# Rattus norvegicus Mpp7 (MAGUK p55 subfamily member 7) [Q5U2Y3]

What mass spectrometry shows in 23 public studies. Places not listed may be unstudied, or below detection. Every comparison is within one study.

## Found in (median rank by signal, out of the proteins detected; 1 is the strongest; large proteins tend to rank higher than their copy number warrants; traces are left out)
- heart: rank 1400 of 4600 (5 studies, 980 to 2900)
- left ventricle: rank 1600 of 5400 (1 study)
- INS-1 cells: rank 1700 of 5000 (1 study)
- cerebellum molecular layer: rank 1800 of 5100 (1 study)
- right ventricle: rank 1900 of 5300 (1 study)
- atrial cardiomyocytes: rank 1700 of 4400 (1 study)
- heart ventricle: rank 1300 of 2100 (1 study)
- INS-1E cells: rank 2900 of 10000 (1 study)
- cardiomyocytes: rank 2000 of 4700 (2 studies, 1900 to 2100)
- submandibular gland: rank 2000 of 4700 (1 study)
- left atrium: rank 2300 of 5600 (1 study)
- right atrium: rank 2500 of 5700 (1 study)
- cerebellar white matter: rank 2500 of 4900 (1 study)
- heart left ventricle: rank 2300 of 3600 (2 studies, 1900 to 2600)
- bone marrow mesenchymal stromal cells: rank 3500 of 7300 (1 study)
- hippocampus: rank 4200 of 8900 (2 studies, 2700 to 5700)
- kidney: rank 4300 of 7600 (2 studies, 3800 to 4800)
- frontal cortex: rank 4100 of 6700 (1 study)
- neurointermediate lobe of pituitary: rank 4800 of 7800 (1 study)

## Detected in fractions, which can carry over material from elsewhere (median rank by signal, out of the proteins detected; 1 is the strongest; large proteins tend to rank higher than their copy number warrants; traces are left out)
- INS-1E cells, nucleus: rank 1400 of 9300 (1 study)
- INS-1E cells, membranes: rank 2300 of 9300 (1 study)

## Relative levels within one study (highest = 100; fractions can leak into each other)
- left ventricle 100, right ventricle 71, left atrium 44, right atrium 38
- fractions of INS-1E cells: nucleus 100, membranes 38, whole 28, cytoplasm 13

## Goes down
- Tbx18 transduction vs GFP transduction — neonatal rat ventricular myocytes in culture — 1.6x (n=5)

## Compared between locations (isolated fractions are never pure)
- cytoplasm vs total lysate — Rattus norvegicus INS-1E cells — 2.6x lower (n=3)
- nucleus vs total lysate — Rattus norvegicus INS-1E cells — 3.4x higher (n=3)
- left atrium vs left ventricle — heart tissue of rats — 2.2x lower (n=3)
- right atrium vs right ventricle — heart tissue of rats — 1.8x lower (n=3)